Title: COMMD7 (COMM domain containing 7) in Chlorocebus sabaeus

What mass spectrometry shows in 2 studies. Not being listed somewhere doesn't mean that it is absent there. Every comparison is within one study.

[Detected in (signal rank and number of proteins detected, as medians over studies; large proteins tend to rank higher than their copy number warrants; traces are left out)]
* Vero E6 cells [#3600 of 6100 (1 study)]
* Vero E6 cells (Chlorocebus sabaeus with Severe acute respiratory syndrome coronavirus 2) [#3600 of 6100 (1 study)]
* COS-7 cells [#5100 of 7900 (1 study)]